Pre-mRNA-splicing factor NTC20 (NTC20), Saccharomyces cerevisiae

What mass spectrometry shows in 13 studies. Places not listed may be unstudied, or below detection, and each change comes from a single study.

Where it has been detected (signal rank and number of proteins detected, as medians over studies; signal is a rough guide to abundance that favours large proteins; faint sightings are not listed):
  cultured cells; #2100 of 4000 (10 studies, middle half 1500 to 2400)

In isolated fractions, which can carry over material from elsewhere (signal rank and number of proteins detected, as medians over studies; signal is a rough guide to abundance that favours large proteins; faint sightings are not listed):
  cultured cells, mitochondria; #1100 of 4100 (1 study)

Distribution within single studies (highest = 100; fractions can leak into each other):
  fractions of cultured cells: 30 kDa filter retentate 100, 50 kDa filter retentate 36, 100 kDa filter retentate 27

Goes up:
  prior heat shock vs no heat shock, 1 h glucose starvation, in haploid Saccharomyces cerevisiae cells grown in SCD medium: 2x (n=4)

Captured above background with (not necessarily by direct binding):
  Prp43-TAP pull-down vs untagged control pull-down, in TAP pull-downs from Saccharomyces cerevisiae BY4741 cells grown in YPD: quantified only in Prp43-TAP (n=4)